**Arabidopsis thaliana At5g67490 – Succinate dehydrogenase assembly factor 4, mitochondrial**

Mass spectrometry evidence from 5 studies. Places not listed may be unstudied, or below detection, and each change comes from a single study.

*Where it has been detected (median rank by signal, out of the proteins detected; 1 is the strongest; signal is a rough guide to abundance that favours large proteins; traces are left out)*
- leaf epidermis (Arabidopsis thaliana with Fusarium graminearum)  no. 2400 of 3600 (1 study)
- leaf epidermis  no. 2500 of 3700 (1 study)
- seedling  no. 3000 of 5000 (1 study)

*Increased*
- whole seedlings of Arabidopsis thaliana Col-0 grown 3 days in the dark | 72 h white light vs 0 h (etiolated) | 1.7x (n=3)
- whole seedlings of Arabidopsis thaliana Col-0 grown 3 days in the dark | 96 h white light vs 0 h (etiolated) | 2.4x (n=3)
- seedlings of Arabidopsis thaliana Col-0 | 150 mM NaCl for 2 days vs untreated, in Col-0 | quantified only in Col-0 salt (n=3)
- Arabidopsis thaliana plants | nitrogen starvation vs control with nitrogen, in atg5 knockout | 2.5x (n=4)
- Arabidopsis thaliana plants | nitrogen starvation vs control with nitrogen, in atg8 nine-gene mutant | 2x (n=4)

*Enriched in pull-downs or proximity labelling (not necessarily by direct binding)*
- streptavidin pull-downs of mitochondria from Arabidopsis thaliana root cell cultures | MTF BirA mitochondrial pull-down vs wild-type control pull-down | 4x (n=3)
- mRACE affinity purifications from Arabidopsis thaliana root cultures | mRACE pull-down of MTF-labelled mitochondria vs wild-type negative control, root cultures | 3.6x (n=3)